**purA – adenylosuccinate synthetase, Salmonella enterica [FQ312003.1_prot_CBW20385.1_4299]**

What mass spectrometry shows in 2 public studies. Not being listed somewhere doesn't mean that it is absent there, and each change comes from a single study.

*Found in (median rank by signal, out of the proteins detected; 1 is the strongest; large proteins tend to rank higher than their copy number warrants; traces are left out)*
- cultured cells [#120 of 1600 (2 studies, 120 to 130)]

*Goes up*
- 1 mM indole vs mock, in Salmonella enterica serovar Typhimurium SL1344 cultures grown in LB 0.3 M NaCl for 4 h: 1.3× (n=4)
- 1 mM 3-methylindole vs mock, in Salmonella enterica serovar Typhimurium SL1344 cultures grown in LB 0.3 M NaCl for 4 h: 1.4× (n=4)
- 1 mM 6-methylindole vs mock, in Salmonella enterica serovar Typhimurium SL1344 cultures grown in LB 0.3 M NaCl for 4 h: 1.6× (n=4)
- 1 mM 7-methylindole vs mock, in Salmonella enterica serovar Typhimurium SL1344 cultures grown in LB 0.3 M NaCl for 4 h: 1.5× (n=4)